== Erbb3 (Receptor tyrosine-protein kinase erbB-3), Rattus norvegicus ==

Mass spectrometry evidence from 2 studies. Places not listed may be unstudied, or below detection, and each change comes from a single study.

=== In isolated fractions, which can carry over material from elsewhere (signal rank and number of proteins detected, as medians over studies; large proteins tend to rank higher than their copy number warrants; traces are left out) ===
- L6 myoblasts, membranes [no. 860 of 6200 (1 study)]

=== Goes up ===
- 1 day of differentiation vs undifferentiated myoblasts, in membrane-enriched fraction of rat L6 myoblast cell line differentiated into myotubes: 1.8-fold (n=3)
- 3 days of differentiation vs undifferentiated myoblasts, in membrane-enriched fraction of rat L6 myoblast cell line differentiated into myotubes: 1.6-fold (n=3)

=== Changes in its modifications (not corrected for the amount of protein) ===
- S1091 phosphorylation (Q62799): hyperosmotic stress vs untreated, in differentiated rat L6 myotubes: 3.9-fold lower (n=3)
- S1093 phosphorylation (Q62799): hyperosmotic stress vs untreated, in differentiated rat L6 myotubes: 3.9-fold lower (n=3)
- S1094 phosphorylation (Q62799): hyperosmotic stress vs untreated, in differentiated rat L6 myotubes: 3.9-fold lower (n=3)